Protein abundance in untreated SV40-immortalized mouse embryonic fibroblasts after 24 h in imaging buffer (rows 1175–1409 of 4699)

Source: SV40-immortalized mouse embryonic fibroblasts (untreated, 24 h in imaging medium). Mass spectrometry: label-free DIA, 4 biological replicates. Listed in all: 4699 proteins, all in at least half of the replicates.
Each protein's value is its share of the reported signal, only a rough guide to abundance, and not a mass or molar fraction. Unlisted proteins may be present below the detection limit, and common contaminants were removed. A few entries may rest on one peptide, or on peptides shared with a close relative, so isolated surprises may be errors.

Thimet oligopeptidase (Thop1): 0.013%; Tyrosine-protein kinase BAZ1B (Baz1b): 0.013%; E3 SUMO-protein ligase RanBP2 (Ranbp2): 0.013%; Mitochondrial import receptor subunit TOM70 (Tomm70): 0.013%; AP-2 complex subunit alpha-2 (Ap2a2): 0.013%; Putative hydrolase DDAH2 (Ddah2): 0.013%; DnaJ homolog subfamily C member 3 (Dnajc3): 0.013%; Peptidyl-prolyl cis-trans isomerase NIMA-interacting 4 (Pin4): 0.013%; Ras-related protein Rab-1B (Rab1b): 0.013%; Splicing factor 1 (Sf1): 0.013%; CD44 antigen (Cd44): 0.013%; Peptidyl-prolyl cis-trans isomerase NIMA-interacting 1 (Pin1): 0.013%; Coatomer subunit epsilon (Cope): 0.013%; Cathepsin Z (Ctsz): 0.013%; Translation initiation factor eIF2B subunit beta (Eif2b2): 0.013%; Puromycin-sensitive aminopeptidase (Npepps): 0.013%; Na(+)/H(+) exchange regulatory cofactor NHE-RF2 (Nherf2): 0.013%; Replication factor C subunit 5 (Rfc5): 0.013%; Peptidyl-prolyl cis-trans isomerase C (Ppic): 0.013%; Protein flightless-1 homolog (Flii): 0.013%; Protein LYRIC (Mtdh): 0.013%; Large ribosomal subunit protein eL43 (Rpl37a): 0.013%; DNA topoisomerase 2-beta (Top2b): 0.013%; Ankyrin repeat and LEM domain-containing protein 2 (Ankle2): 0.013%; Apoptotic chromatin condensation inducer in the nucleus (Acin1): 0.013%; Vacuolar protein sorting-associated protein 4B (Vps4b): 0.013%; E1A-binding protein p400 (Ep400): 0.013%; Apoptosis regulator BAX (Bax): 0.013%; Protein arginine N-methyltransferase 5 (Prmt5): 0.013%.
U3 small nucleolar RNA-interacting protein 2 (Rrp9): 0.013%; Replication protein A 14 kDa subunit (Rpa3): 0.013%; Endoplasmic reticulum resident protein 44 (Erp44): 0.013%; Replication protein A 70 kDa DNA-binding subunit (Rpa1): 0.013%; Polyglutamine-binding protein 1 (Pqbp1): 0.013%; Band 4.1-like protein 2 (Epb41l2): 0.013%; Ezrin (Ezr): 0.013%; Tripeptidyl-peptidase 1 (Tpp1): 0.013%; Vacuolar ATPase assembly integral membrane protein Vma21 (Vma21): 0.013%; Chromodomain-helicase-DNA-binding protein 4 (Chd4): 0.013%; C-type mannose receptor 2 (Mrc2): 0.013%; Eukaryotic translation initiation factor 3 subunit G (Eif3g): 0.013%; Glutathione S-transferase 3, mitochondrial (Mgst3): 0.013%; Isocitrate dehydrogenase [NAD] subunit gamma 1, mitochondrial (Idh3g): 0.013%; mRNA export factor (Rae1): 0.013%; ATP-dependent RNA helicase DDX1 (Ddx1): 0.013%; Xaa-Pro aminopeptidase 1 (Xpnpep1): 0.012%; Integrator complex subunit 3 (Ints3): 0.012%; AP-1 complex subunit beta-1 (Ap1b1): 0.012%; SWI/SNF complex subunit SMARCC2 (Smarcc2): 0.012%; Copper transport protein ATOX1 (Atox1): 0.012%; Nucleosome assembly protein 1-like 4 (Nap1l4): 0.012%; Phosphomannomutase 2 (Pmm2): 0.012%; MICOS complex subunit Mic19 (Chchd3): 0.012%; Ras-related protein R-Ras (Rras): 0.012%; Pogo transposable element with ZNF domain (Pogz): 0.012%; WD40 repeat-containing protein SMU1 (Smu1): 0.012%; Solute carrier family 2, facilitated glucose transporter member 1 (Slc2a1): 0.012%; Sodium-coupled neutral amino acid symporter 2 (Slc38a2): 0.012%.
Cleavage stimulation factor subunit 2 (Cstf2): 0.012%; Atlastin-3 (Atl3): 0.012%; Sorting and assembly machinery component 50 homolog (Samm50): 0.012%; COP9 signalosome complex subunit 3 (Cops3): 0.012%; Rab-like protein 2A (Rabl2): 0.012%; Glycogen phosphorylase, brain form (Pygb): 0.012%; ATP-binding cassette sub-family D member 3 (Abcd3): 0.012%; Histone-lysine N-methyltransferase EZH2 (Ezh2): 0.012%; Protein phosphatase 1 regulatory subunit 7 (Ppp1r7): 0.012%; CTP synthase 2 (Ctps2): 0.012%; Neural cell adhesion molecule 1 (Ncam1): 0.012%; Proteasomal ubiquitin receptor ADRM1 (Adrm1): 0.012%; Dolichol-phosphate mannosyltransferase subunit 1 (Dpm1): 0.012%; Protein phosphatase 1 regulatory subunit 14B (Ppp1r14b): 0.012%; COP9 signalosome complex subunit 2 (Cops2): 0.012%; ATP-dependent Clp protease proteolytic subunit, mitochondrial (Clpp): 0.012%; Polypeptide N-acetylgalactosaminyltransferase 2 (Galnt2): 0.012%; N-acetylglucosamine-6-sulfatase (Gns): 0.012%; Lanosterol 14-alpha demethylase (Cyp51a1): 0.012%; Guanine nucleotide-binding protein subunit alpha-11 (Gna11): 0.012%; Sorting nexin-6 (Snx6): 0.012%; PHD finger-like domain-containing protein 5A (Phf5a): 0.012%; Prefoldin subunit 6 (Pfdn6): 0.012%; Disintegrin and metalloproteinase domain-containing protein 10 (Adam10): 0.012%; m7GpppX diphosphatase (Dcps): 0.012%; Collagen alpha-2(I) chain (Col1a2): 0.012%; RNA-binding motif, single-stranded-interacting protein 1 (Rbms1): 0.012%; Elongin-A (Eloa): 0.012%; DNA (cytosine-5)-methyltransferase 1 (Dnmt1): 0.012%.
Dipeptidyl peptidase 3 (Dpp3): 0.012%; Splicing factor 3A subunit 1 (Sf3a1): 0.012%; Collagen alpha-2(IV) chain (Col4a2): 0.012%; Small ubiquitin-related modifier 1 (Sumo1): 0.012%; 2',5'-phosphodiesterase 12 (Pde12): 0.012%; Lymphocyte antigen 75 (Ly75): 0.012%; Anillin (Anln): 0.012%; Protein NDRG1 (Ndrg1): 0.012%; Ribosome biogenesis protein WDR12 (Wdr12): 0.012%; N-alpha-acetyltransferase 25, NatB auxiliary subunit (Naa25): 0.012%; Methylosome protein WDR77 (Wdr77): 0.012%; Translation machinery-associated protein 7 (Tma7): 0.012%; Small ribosomal subunit protein uS14 (Rps29): 0.012%; Synaptic vesicle membrane protein VAT-1 homolog-like (Vat1l): 0.012%; Nuclear pore glycoprotein p62 (Nup62): 0.012%; Dolichyl-diphosphooligosaccharide--protein glycosyltransferase subunit TMEM258 (Tmem258): 0.012%; Glycylpeptide N-tetradecanoyltransferase 1 (Nmt1): 0.012%; Ataxin-10 (Atxn10): 0.012%; Ribose-phosphate pyrophosphokinase 1 (Prps1): 0.012%; Ubiquitin carboxyl-terminal hydrolase 9X (Usp9x): 0.012%; DNA mismatch repair protein Msh6 (Msh6): 0.012%; Tryptophan--tRNA ligase, cytoplasmic (Wars1): 0.012%; ATP-dependent RNA helicase DDX18 (Ddx18): 0.012%; DNA excision repair protein ERCC-6-like (Ercc6l): 0.012%; Mitogen-activated protein kinase 3 (Mapk3): 0.012%; ATP-binding cassette sub-family B member 10, mitochondrial (Abcb10): 0.012%; Cytochrome b-c1 complex subunit 7 (Uqcrb): 0.012%; PSME3-interacting protein (Psme3ip1): 0.012%; Complex I assembly factor ACAD9, mitochondrial (Acad9): 0.012%.
Proteasome activator complex subunit 3 (Psme3): 0.012%; Electrogenic aspartate/glutamate antiporter SLC25A13, mitochondrial (Slc25a13): 0.012%; Nicotinamide phosphoribosyltransferase (Nampt): 0.011%; Casein kinase II subunit alpha (Csnk2a1): 0.011%; Phenylalanine--tRNA ligase alpha subunit (Farsa): 0.011%; DNA polymerase alpha catalytic subunit (Pola1): 0.011%; Cell division cycle 5-like protein (Cdc5l): 0.011%; Chromobox protein homolog 3 (Cbx3): 0.011%; Tricarboxylate transport protein, mitochondrial (Slc25a1): 0.011%; Glutamine--fructose-6-phosphate aminotransferase [isomerizing] 1 (Gfpt1): 0.011%; Neurolysin, mitochondrial (Nln): 0.011%; NADH dehydrogenase [ubiquinone] flavoprotein 1, mitochondrial (Ndufv1): 0.011%; E3 ubiquitin-protein ligase HUWE1 (Huwe1): 0.011%; Proteasome activator complex subunit 2 (Psme2): 0.011%; Vacuolar protein sorting-associated protein 26B (Vps26b): 0.011%; Transmembrane protein 263 (Tmem263): 0.011%; Cytosolic non-specific dipeptidase (Cndp2): 0.011%; cAMP-dependent protein kinase catalytic subunit alpha (Prkaca): 0.011%; Protein Dr1 (Dr1): 0.011%; Glutathione S-transferase A4 (Gsta4): 0.011%; DnaJ homolog subfamily C member 7 (Dnajc7): 0.011%; Perilipin-3 (Plin3): 0.011%; E3 ubiquitin-protein ligase UBR4 (Ubr4): 0.011%; N(G),N(G)-dimethylarginine dimethylaminohydrolase 1 (Ddah1): 0.011%; COMM domain-containing protein 10 (Commd10): 0.011%; ER membrane protein complex subunit 1 (Emc1): 0.011%; cAMP-regulated phosphoprotein 19 (Arpp19): 0.011%; Transformer-2 protein homolog alpha (Tra2a): 0.011%; Mitochondrial proton/calcium exchanger protein (Letm1): 0.011%.
Phosphatidylinositol transfer protein beta isoform (Pitpnb): 0.011%; Protein PRRC2C (Prrc2c): 0.011%; Sorting nexin-4 (Snx4): 0.011%; Cleavage stimulation factor subunit 3 (Cstf3): 0.011%; Replication factor C subunit 2 (Rfc2): 0.011%; Progranulin (Grn): 0.011%; Glutaredoxin-related protein 5, mitochondrial (Glrx5): 0.011%; H/ACA ribonucleoprotein complex subunit 2 (Nhp2): 0.011%; Nucleobindin-1 (Nucb1): 0.011%; Chromobox protein homolog 1 (Cbx1): 0.011%; Integrin alpha-5 (Itga5): 0.011%; Ribosome biogenesis regulatory protein homolog (Rrs1): 0.011%; Dolichyl-diphosphooligosaccharide--protein glycosyltransferase subunit MAGT1 (Magt1): 0.011%; Bcl-2 homologous antagonist/killer (Bak1): 0.011%; Dynein light chain 1, cytoplasmic (Dynll1): 0.011%; Protein phosphatase 1F (Ppm1f): 0.011%; General vesicular transport factor p115 (Uso1): 0.011%; Heat shock-related 70 kDa protein 2 (Hspa2): 0.011%; Nuclear pore complex protein Nup155 (Nup155): 0.011%; Serine/threonine-protein phosphatase 2A activator (Ptpa): 0.011%; Calcium-regulated heat stable protein 1 (Carhsp1): 0.011%; SNW domain-containing protein 1 (Snw1): 0.011%; Cytoplasmic dynein 1 intermediate chain 2 (Dync1i2): 0.011%; Microtubule-actin cross-linking factor 1, isoforms 1/2/3/4 (Macf1): 0.011%; Mitochondrial import receptor subunit TOM34 (Tomm34): 0.011%; All-trans-retinol dehydrogenase [NAD(+)] ADH7 (Adh7): 0.011%; U4/U6 small nuclear ribonucleoprotein Prp4 (Prpf4): 0.011%; C-terminal-binding protein 1 (Ctbp1): 0.011%; Ceramide synthase 2 (Cers2): 0.011%.
DnaJ homolog subfamily C member 8 (Dnajc8): 0.011%; Zinc finger CCHC domain-containing protein 10 (Zcchc10): 0.011%; Pachytene checkpoint protein 2 homolog (Trip13): 0.011%; Cytoplasmic FMR1-interacting protein 1 (Cyfip1): 0.011%; V-type proton ATPase subunit S1 (Atp6ap1): 0.011%; Prolyl-tRNA synthetase associated domain-containing protein 1 (Prorsd1): 0.011%; La-related protein 4 (Larp4): 0.011%; Type 2 phosphatidylinositol 4,5-bisphosphate 4-phosphatase (Pip4p2): 0.011%; 2,4-dienoyl-CoA reductase [(3E)-enoyl-CoA-producing], mitochondrial (Decr1): 0.011%; Ubiquilin-2 (Ubqln2): 0.011%; Periaxin (Prx): 0.011%; MOB kinase activator 1B (Mob1b/Mob1a): 0.011%; Ubiquitin carboxyl-terminal hydrolase isozyme L1 (Uchl1): 0.011%; Catechol O-methyltransferase (Comt): 0.011%; Cytochrome c oxidase subunit 6B1 (Cox6b1): 0.011%; NADH dehydrogenase [ubiquinone] 1 alpha subcomplex subunit 10, mitochondrial (Ndufa10): 0.011%; Ubiquitin-fold modifier 1 (Ufm1): 0.011%; Signal recognition particle 14 kDa protein (Srp14): 0.011%; Osteoclast-stimulating factor 1 (Ostf1): 0.011%; Protein phosphatase 1 regulatory subunit 12A (Ppp1r12a): 0.011%; Guanine nucleotide-binding protein G(I)/G(S)/G(O) subunit gamma-12 (Gng12): 0.011%; Sorting nexin-5 (Snx5): 0.011%; CUGBP Elav-like family member 1 (Celf1): 0.011%; Protein O-mannosyl-transferase TMTC3 (Tmtc3): 0.01%; Putative RNA-binding protein Luc7-like 1 (Luc7l): 0.01%; Methionine aminopeptidase 1 (Metap1): 0.01%; Guanine nucleotide-binding protein-like 3 (Gnl3): 0.01%; N-alpha-acetyltransferase 30 (Naa30): 0.01%; Major vault protein (Mvp): 0.01%.
Ephrin type-A receptor 2 (Epha2): 0.01%; Glia maturation factor beta (Gmfb): 0.01%; Endoplasmic reticulum metallopeptidase 1 (Ermp1): 0.01%; Catalase (Cat): 0.01%; Branched-chain-amino-acid aminotransferase, cytosolic (Bcat1): 0.01%; Ribosome maturation protein SBDS (Sbds): 0.01%; SEC23-interacting protein (Sec23ip): 0.01%; Prolyl 4-hydroxylase subunit alpha-2 (P4ha2): 0.01%; cAMP-dependent protein kinase type I-alpha regulatory subunit (Prkar1a): 0.01%; Protein phosphatase 3 catalytic subunit alpha (Ppp3ca): 0.01%; Golgi-associated plant pathogenesis-related protein 1 (Glipr2): 0.01%; Serine/arginine repetitive matrix protein 1 (Srrm1): 0.01%; Pyridoxal-dependent decarboxylase domain-containing protein 1 (Pdxdc1): 0.01%; RNA cytidine acetyltransferase (Nat10): 0.01%; Muscleblind-like protein 1 (Mbnl1): 0.01%; Secretory carrier-associated membrane protein 4 (Scamp4): 0.01%; Ras-related protein Rab-34 (Rab34): 0.01%; Succinate dehydrogenase [ubiquinone] flavoprotein subunit, mitochondrial (Sdha): 0.01%; Beta-2-syntrophin (Sntb2): 0.01%; Lysosomal alpha-glucosidase (Gaa): 0.01%; Short-chain specific acyl-CoA dehydrogenase, mitochondrial (Acads): 0.01%; Programmed cell death protein 6 (Pdcd6): 0.01%; Arf-GAP with Rho-GAP domain, ANK repeat and PH domain-containing protein 2 (Arap2): 0.01%; ADP-sugar pyrophosphatase (Nudt5): 0.01%; NADH dehydrogenase [ubiquinone] flavoprotein 2, mitochondrial (Ndufv2): 0.01%; Chromobox protein homolog 5 (Cbx5): 0.01%; 2-amino-3-ketobutyrate coenzyme A ligase, mitochondrial (Gcat): 0.01%; Ribosomal protein S6 kinase alpha-3 (Rps6ka3): 0.01%; Flotillin-1 (Flot1): 0.01%.
GTP-binding protein 4 (Gtpbp4): 0.01%; General transcription factor II-I (Gtf2i): 0.01%; Histone deacetylase complex subunit SAP18 (Sap18): 0.01%.